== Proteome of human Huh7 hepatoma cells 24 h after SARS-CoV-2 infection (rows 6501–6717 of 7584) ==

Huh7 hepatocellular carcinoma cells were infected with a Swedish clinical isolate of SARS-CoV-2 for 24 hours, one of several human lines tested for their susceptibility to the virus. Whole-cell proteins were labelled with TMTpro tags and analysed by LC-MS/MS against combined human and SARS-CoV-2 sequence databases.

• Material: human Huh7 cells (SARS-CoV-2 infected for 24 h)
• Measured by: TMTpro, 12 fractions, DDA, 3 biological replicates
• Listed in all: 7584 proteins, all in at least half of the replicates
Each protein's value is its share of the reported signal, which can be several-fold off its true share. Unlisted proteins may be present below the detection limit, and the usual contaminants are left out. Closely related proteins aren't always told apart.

2-oxoglutarate and iron-dependent oxygenase JMJD4 (JMJD4) [Q9H9V9]: 2 ppm; Gamma-interferon-inducible lysosomal thiol reductase (IFI30) [P13284]: 2 ppm; Cilia- and flagella-associated protein 36 (CFAP36) [Q96G28]: 2 ppm; CD99 antigen (CD99) [P14209]: 2 ppm; Interferon-related developmental regulator 2 (IFRD2) [Q12894]: 2 ppm; TATA box-binding protein-like 1 (TBPL1) [P62380]: 2 ppm; Transcription factor IIIB 90 kDa subunit (BRF1) [Q92994]: 2 ppm; Reticulophagy regulator 2 (RETREG2) [Q8NC44]: 2 ppm; Zinc finger and BTB domain-containing protein 1 (ZBTB1) [Q9Y2K1]: 2 ppm; Centrosomal protein of 44 kDa (CEP44) [Q9C0F1]: 2 ppm; Ectonucleoside triphosphate diphosphohydrolase 6 (ENTPD6) [O75354]: 2 ppm; C-C chemokine receptor type 6 (CCR6) [P51684]: 2 ppm; Centromere protein N (CENPN) [Q96H22]: 2 ppm; Tubulin polyglutamylase complex subunit 1 (TPGS1) [Q6ZTW0]: 2 ppm; TNFAIP3-interacting protein 1 (TNIP1) [Q15025]: 2 ppm; DmX-like protein 2 (DMXL2) [Q8TDJ6]: 2 ppm; S phase cyclin A-associated protein in the endoplasmic reticulum (SCAPER) [Q9BY12]: 2 ppm; PAN2-PAN3 deadenylation complex catalytic subunit PAN2 (PAN2) [Q504Q3]: 2 ppm; DNA-directed RNA polymerase III subunit RPC8 (POLR3H) [Q9Y535]: 2 ppm; Angiomotin-like protein 2 (AMOTL2) [Q9Y2J4]: 2 ppm; Dedicator of cytokinesis protein 5 (DOCK5) [Q9H7D0]: 2 ppm; Protein SREK1IP1 (SREK1IP1) [Q8N9Q2]: 2 ppm; DNA repair and recombination protein RAD54B (RAD54B) [Q9Y620]: 2 ppm.
U6 snRNA-associated Sm-like protein LSm1 (LSM1) [O15116]: 2 ppm; Protein angel homolog 2 (ANGEL2) [Q5VTE6]: 2 ppm; RAC-alpha serine/threonine-protein kinase (AKT1) [P31749]: 2 ppm; Transcription termination factor 1, mitochondrial (MTERF1) [Q99551]: 2 ppm; Vacuolar protein sorting-associated protein 8 homolog (VPS8) [Q8N3P4]: 2 ppm; E3 ISG15--protein ligase HERC5 (HERC5) [Q9UII4]: 2 ppm; Synaptotagmin-7 (SYT7) [O43581]: 2 ppm; Transmembrane protein 94 (TMEM94) [Q12767]: 2 ppm; Cyclic AMP-dependent transcription factor ATF-6 alpha (ATF6) [P18850]: 2 ppm; Uridine-cytidine kinase 1 (UCK1) [Q9HA47]: 2 ppm; ATP-binding cassette sub-family C member 10 (ABCC10) [Q5T3U5]: 2 ppm; Glycolipid transfer protein (GLTP) [Q9NZD2]: 2 ppm; Di-N-acetylchitobiase (CTBS) [Q01459]: 2 ppm; Inositol polyphosphate-4-phosphatase type I A (INPP4A) [Q96PE3]: 2 ppm; Signal transducer and activator of transcription 2 (STAT2) [P52630]: 2 ppm; IQ calmodulin-binding motif-containing protein 1 (IQCB1) [Q15051]: 1.9 ppm; Bisphosphoglycerate mutase (BPGM) [P07738]: 1.9 ppm; Seizure 6-like protein 2 (SEZ6L2) [Q6UXD5]: 1.9 ppm; Solute carrier family 35 member F2 (SLC35F2) [Q8IXU6]: 1.9 ppm; Kinesin heavy chain isoform 5C (KIF5C) [O60282]: 1.9 ppm; Coiled-coil domain-containing protein 127 (CCDC127) [Q96BQ5]: 1.9 ppm; Myb-related transcription factor, partner of profilin (MYPOP) [Q86VE0]: 1.9 ppm; Tumor necrosis factor receptor superfamily member 10D (TNFRSF10D) [Q9UBN6]: 1.9 ppm.
Cyclic AMP-dependent transcription factor ATF-7 (ATF7) [P17544]: 1.9 ppm; Transcription regulator protein BACH1 (BACH1) [O14867]: 1.9 ppm; Disks large homolog 5 (DLG5) [Q8TDM6]: 1.9 ppm; HAUS augmin-like complex subunit 7 (HAUS7) [Q99871]: 1.9 ppm; Dysferlin (DYSF) [O75923]: 1.9 ppm; Tetraspanin-15 (TSPAN15) [O95858]: 1.9 ppm; Cerebellar degeneration-related protein 2-like (CDR2L) [Q86X02]: 1.9 ppm; Protein MGARP (MGARP) [Q8TDB4]: 1.9 ppm; Protein phosphatase PTC7 homolog (PPTC7) [Q8NI37]: 1.9 ppm; Solute carrier family 15 member 4 (SLC15A4) [Q8N697]: 1.9 ppm; Galectin-2 (LGALS2) [P05162]: 1.9 ppm; Dedicator of cytokinesis protein 8 (DOCK8) [Q8NF50]: 1.9 ppm; Glycerol-3-phosphate acyltransferase 3 (GPAT3) [Q53EU6]: 1.9 ppm; Ecotropic viral integration site 5 protein homolog (EVI5) [O60447]: 1.9 ppm; Transmembrane prolyl 4-hydroxylase (P4HTM) [Q9NXG6]: 1.9 ppm; Insulin receptor substrate 1 (IRS1) [P35568]: 1.9 ppm; LysM and putative peptidoglycan-binding domain-containing protein 1 (LYSMD1) [Q96S90]: 1.9 ppm; Mitoguardin 1 (MIGA1) [Q8NAN2]: 1.9 ppm; RING finger protein 141 (RNF141) [Q8WVD5]: 1.9 ppm; Rho GTPase-activating protein 39 (ARHGAP39) [Q9C0H5]: 1.9 ppm; Espin (ESPN) [B1AK53]: 1.9 ppm; E3 ubiquitin-protein ligase RFWD3 (RFWD3) [Q6PCD5]: 1.9 ppm; Guanylate cyclase soluble subunit beta-1 (GUCY1B1) [Q02153]: 1.9 ppm.
Transcription factor JunB (JUNB) [P17275]: 1.9 ppm; Vacuolar protein sorting-associated protein 26C (VPS26C) [O14972]: 1.9 ppm; Gamma-tubulin complex component 6 (TUBGCP6) [Q96RT7]: 1.9 ppm; UDP-N-acetylhexosamine pyrophosphorylase-like protein 1 (UAP1L1) [Q3KQV9]: 1.9 ppm; NADH dehydrogenase (ubiquinone) complex I, assembly factor 6 (NDUFAF6) [Q330K2]: 1.9 ppm; Growth factor receptor-bound protein 14 (GRB14) [Q14449]: 1.9 ppm; F-box/LRR-repeat protein 18 (FBXL18) [Q96ME1]: 1.9 ppm; Protogenin (PRTG) [Q2VWP7]: 1.9 ppm; Homeobox protein TGIF1 (TGIF1) [Q15583]: 1.8 ppm; FAS-associated death domain protein (FADD) [Q13158]: 1.8 ppm; Laminin subunit beta-3 (LAMB3) [Q13751]: 1.8 ppm; Beta-parvin (PARVB) [Q9HBI1]: 1.8 ppm; Cyclin-dependent kinase 2-interacting protein (CINP) [Q9BW66]: 1.8 ppm; CMP-N-acetylneuraminate-beta-galactosamide-alpha-2,3-sialyltransferase 1 (ST3GAL1) [Q11201]: 1.8 ppm; Carboxypeptidase Q (CPQ) [Q9Y646]: 1.8 ppm; A-kinase anchor protein 5 (AKAP5) [P24588]: 1.8 ppm; RANBP2-like and GRIP domain-containing protein 8 (RGPD8) [O14715]: 1.8 ppm; Creatine kinase M-type (CKM) [P06732]: 1.8 ppm; Ataxin-7-like protein 3B (ATXN7L3B) [Q96GX2]: 1.8 ppm; Calcium/calmodulin-dependent protein kinase type IV (CAMK4) [Q16566]: 1.8 ppm; Oxysterol-binding protein-related protein 6 (OSBPL6) [Q9BZF3]: 1.8 ppm; Collagen alpha-1(XIV) chain (COL14A1) [Q05707]: 1.8 ppm; Coiled-coil domain-containing protein 186 (CCDC186) [Q7Z3E2]: 1.8 ppm.
DDB1- and CUL4-associated factor 6 (DCAF6) [Q58WW2]: 1.8 ppm; Protein moonraker (KIAA0753) [Q2KHM9]: 1.8 ppm; A-kinase anchor protein 11 (AKAP11) [Q9UKA4]: 1.8 ppm; Mediator of RNA polymerase II transcription subunit 11 (MED11) [Q9P086]: 1.8 ppm; Sorting nexin-7 (SNX7) [Q9UNH6]: 1.8 ppm; Zinc finger protein 652 (ZNF652) [Q9Y2D9]: 1.8 ppm; Interleukin-6 receptor subunit beta (IL6ST) [P40189]: 1.8 ppm; Importin-13 (IPO13) [O94829]: 1.8 ppm; Kelch-like protein 22 (KLHL22) [Q53GT1]: 1.8 ppm; Catechol O-methyltransferase domain-containing protein 1 (COMTD1) [Q86VU5]: 1.8 ppm; Protein FAM83G (FAM83G) [A6ND36]: 1.8 ppm; PTB domain-containing engulfment adapter protein 1 (GULP1) [Q9UBP9]: 1.8 ppm; Homeobox protein Hox-B9 (HOXB9) [P17482]: 1.8 ppm; Phospholipid phosphatase 1 (PLPP1) [O14494]: 1.8 ppm; Dual specificity protein kinase CLK2 (CLK2) [P49760]: 1.8 ppm; tRNA-splicing endonuclease subunit Sen2 (TSEN2) [Q8NCE0]: 1.8 ppm; Tumor protein D53 (TPD52L1) [Q16890]: 1.8 ppm; Nocturnin (NOCT) [Q9UK39]: 1.8 ppm; Ubiquitin carboxyl-terminal hydrolase 37 (USP37) [Q86T82]: 1.8 ppm; Protein FAM193B (FAM193B) [Q96PV7]: 1.8 ppm; Lysophospholipid acyltransferase LPCAT4 (LPCAT4) [Q643R3]: 1.8 ppm; Zinc finger protein 92 (ZNF92) [Q03936]: 1.8 ppm; Mitogen-activated protein kinase kinase kinase 2 (MAP3K2) [Q9Y2U5]: 1.8 ppm.
Leucine-rich repeat-containing protein 14 (LRRC14) [Q15048]: 1.7 ppm; FERM domain-containing protein 8 (FRMD8) [Q9BZ67]: 1.7 ppm; Centrosomal protein of 97 kDa (CEP97) [Q8IW35]: 1.7 ppm; Zinc finger HIT domain-containing protein 3 (ZNHIT3) [Q15649]: 1.7 ppm; Pygopus homolog 2 (PYGO2) [Q9BRQ0]: 1.7 ppm; Phosphopantothenoylcysteine decarboxylase (PPCDC) [Q96CD2]: 1.7 ppm; Ligand-dependent nuclear receptor corepressor-like protein (LCORL) [Q8N3X6]: 1.7 ppm; Mediator of RNA polymerase II transcription subunit 22 (MED22) [Q15528]: 1.7 ppm; Forkhead box protein O3 (FOXO3) [O43524]: 1.7 ppm; Pre-B-cell leukemia transcription factor 1 (PBX1) [P40424]: 1.7 ppm; Homeobox protein Hox-B6 (HOXB6) [P17509]: 1.7 ppm; Gametogenetin-binding protein 2 (GGNBP2) [Q9H3C7]: 1.7 ppm; Transducin-like enhancer protein 1 (TLE1) [Q04724]: 1.7 ppm; Protein phosphatase 1E (PPM1E) [Q8WY54]: 1.7 ppm; DNA ligase 4 (LIG4) [P49917]: 1.7 ppm; Protein Jumonji (JARID2) [Q92833]: 1.7 ppm; Zinc finger protein with KRAB and SCAN domains 1 (ZKSCAN1) [P17029]: 1.7 ppm; Calcium/calmodulin-dependent protein kinase kinase 2 (CAMKK2) [Q96RR4]: 1.7 ppm; Integrator complex subunit 15 (INTS15) [Q96N11]: 1.7 ppm; Phosphorylase b kinase regulatory subunit alpha, skeletal muscle isoform (PHKA1) [P46020]: 1.7 ppm; Ligand-dependent corepressor (LCOR) [Q96JN0]: 1.7 ppm; Tectonic-3 (TCTN3) [Q6NUS6]: 1.7 ppm; Thioredoxin domain-containing protein 15 (TXNDC15) [Q96J42]: 1.7 ppm.
YY1-associated factor 2 (YAF2) [Q8IY57]: 1.7 ppm; Intraflagellar transport protein 74 homolog (IFT74) [Q96LB3]: 1.7 ppm; UPF0606 protein KIAA1549 (KIAA1549) [Q9HCM3]: 1.7 ppm; 5'-AMP-activated protein kinase catalytic subunit alpha-2 (PRKAA2) [P54646]: 1.7 ppm; RNA-binding protein MEX3D (MEX3D) [Q86XN8]: 1.7 ppm; Ankyrin repeat and IBR domain-containing protein 1 (ANKIB1) [Q9P2G1]: 1.7 ppm; F-box only protein 21 (FBXO21) [O94952]: 1.7 ppm; Histone deacetylase 7 (HDAC7) [Q8WUI4]: 1.7 ppm; Ras-related protein Rab-2B (RAB2B) [Q8WUD1]: 1.7 ppm; Trafficking protein particle complex subunit 10 (TRAPPC10) [P48553]: 1.7 ppm; EEF1A lysine methyltransferase 4 (EEF1AKMT4) [P0DPD7]: 1.7 ppm; EKC/KEOPS complex subunit LAGE3 (LAGE3) [Q14657]: 1.7 ppm; Peroxiredoxin-like 2C (PRXL2C) [Q7RTV5]: 1.7 ppm; E3 ubiquitin-protein ligase MIB1 (MIB1) [Q86YT6]: 1.7 ppm; Dual specificity protein kinase CLK3 (CLK3) [P49761]: 1.7 ppm; LIM domain-binding protein 1 (LDB1) [Q86U70]: 1.6 ppm; AP-1 complex subunit sigma-3 (AP1S3) [Q96PC3]: 1.6 ppm; FAST kinase domain-containing protein 3, mitochondrial (FASTKD3) [Q14CZ7]: 1.6 ppm; Ubiquitin/ISG15-conjugating enzyme E2 L6 (UBE2L6) [O14933]: 1.6 ppm; Zinc finger protein 319 (ZNF319) [Q9P2F9]: 1.6 ppm; S-methylmethionine--homocysteine S-methyltransferase BHMT2 (BHMT2) [Q9H2M3]: 1.6 ppm; GPI ethanolamine phosphate transferase 1 (PIGN) [O95427]: 1.6 ppm; tRNA (guanine(10)-N(2))-methyltransferase TRMT11 (TRMT11) [Q7Z4G4]: 1.6 ppm.
Pantothenate kinase 3 (PANK3) [Q9H999]: 1.6 ppm; Regulatory factor X-associated protein (RFXAP) [O00287]: 1.6 ppm; RILP-like protein 1 (RILPL1) [Q5EBL4]: 1.6 ppm; Zinc finger protein 69 (ZNF69) [Q9UC07]: 1.6 ppm; F-box-like/WD repeat-containing protein TBL1X (TBL1X) [O60907]: 1.6 ppm; Probable RNA-binding protein 23 (RBM23) [Q86U06]: 1.6 ppm; snRNA-activating protein complex subunit 3 (SNAPC3) [Q92966]: 1.6 ppm; Transcriptional adapter 2-alpha (TADA2A) [O75478]: 1.6 ppm; Transcriptional repressor NF-X1 (NFX1) [Q12986]: 1.6 ppm; Deubiquitinase DESI2 (DESI2) [Q9BSY9]: 1.6 ppm; NF-kappa-B inhibitor beta (NFKBIB) [Q15653]: 1.6 ppm; Pituitary homeobox 2 (PITX2) [Q99697]: 1.6 ppm; Caspase-4 (CASP4) [P49662]: 1.6 ppm; Asparagine synthetase domain-containing protein 1 (ASNSD1) [Q9NWL6]: 1.6 ppm; PH domain leucine-rich repeat-containing protein phosphatase 1 (PHLPP1) [O60346]: 1.6 ppm; Pleckstrin homology domain-containing family A member 6 (PLEKHA6) [Q9Y2H5]: 1.6 ppm; DENN domain-containing protein 11 (DENND11) [A4D1U4]: 1.6 ppm; Carbohydrate sulfotransferase 12 (CHST12) [Q9NRB3]: 1.6 ppm; N-alpha-acetyltransferase 11 (NAA11) [Q9BSU3]: 1.6 ppm; E3 ubiquitin-protein ligase TRIM11 (TRIM11) [Q96F44]: 1.6 ppm; Hepatoma-derived growth factor-related protein 3 (HDGFL3) [Q9Y3E1]: 1.6 ppm; Afadin- and alpha-actinin-binding protein (SSX2IP) [Q9Y2D8]: 1.6 ppm; Vacuolar protein sorting-associated protein 41 homolog (VPS41) [P49754]: 1.6 ppm.
SMC5-SMC6 complex localization factor protein 2 (SLF2) [Q8IX21]: 1.6 ppm; Target of rapamycin complex subunit LST8 (MLST8) [Q9BVC4]: 1.6 ppm; Phospholipase DDHD1 (DDHD1) [Q8NEL9]: 1.6 ppm; Transcriptional enhancer factor TEF-5 (TEAD3) [Q99594]: 1.6 ppm; 1-phosphatidylinositol 4,5-bisphosphate phosphodiesterase delta-3 (PLCD3) [Q8N3E9]: 1.6 ppm; Zinc finger protein 518A (ZNF518A) [Q6AHZ1]: 1.6 ppm; Regulator of G-protein signaling 12 (RGS12) [O14924]: 1.6 ppm; NADH-ubiquinone oxidoreductase chain 1 (MT-ND1) [P03886]: 1.6 ppm; mRNA decay activator protein ZFP36L1 (ZFP36L1) [Q07352]: 1.6 ppm; Bis(5'-adenosyl)-triphosphatase ENPP4 (ENPP4) [Q9Y6X5]: 1.6 ppm; Disco-interacting protein 2 homolog A (DIP2A) [Q14689]: 1.5 ppm; Protein KHNYN (KHNYN) [O15037]: 1.5 ppm; NAD-dependent protein deacylase sirtuin-6 (SIRT6) [Q8N6T7]: 1.5 ppm; snRNA-activating protein complex subunit 4 (SNAPC4) [Q5SXM2]: 1.5 ppm; Transcription initiation factor TFIID subunit 12 (TAF12) [Q16514]: 1.5 ppm; rRNA N(6)-adenosine-methyltransferase METTL5 (METTL5) [Q9NRN9]: 1.5 ppm; Centromere protein S (CENPS) [Q8N2Z9]: 1.5 ppm; Centrosomal protein of 128 kDa (CEP128) [Q6ZU80]: 1.5 ppm; Ephrin type-A receptor 4 (EPHA4) [P54764]: 1.5 ppm; 3-hydroxyanthranilate 3,4-dioxygenase (HAAO) [P46952]: 1.5 ppm; Guanine nucleotide exchange factor for Rab-3A (RAB3IL1) [Q8TBN0]: 1.5 ppm; Kelch repeat and BTB domain-containing protein 7 (KBTBD7) [Q8WVZ9]: 1.5 ppm; Deubiquitinase MYSM1 (MYSM1) [Q5VVJ2]: 1.5 ppm.
Trafficking protein particle complex subunit 14 (TRAPPC14) [Q8WVR3]: 1.5 ppm; CREB-regulated transcription coactivator 3 (CRTC3) [Q6UUV7]: 1.5 ppm; Zinc finger protein 777 (ZNF777) [Q9ULD5]: 1.5 ppm; EKC/KEOPS complex subunit TPRKB (TPRKB) [Q9Y3C4]: 1.5 ppm; Phospholipid phosphatase 3 (PLPP3) [O14495]: 1.5 ppm; Rho GTPase-activating protein 10 (ARHGAP10) [A1A4S6]: 1.5 ppm; DNA polymerase epsilon subunit 4 (POLE4) [Q9NR33]: 1.5 ppm; DnaJ homolog subfamily C member 14 (DNAJC14) [Q6Y2X3]: 1.5 ppm; Trafficking protein particle complex subunit 13 (TRAPPC13) [A5PLN9]: 1.5 ppm; Neogenin (NEO1) [Q92859]: 1.5 ppm.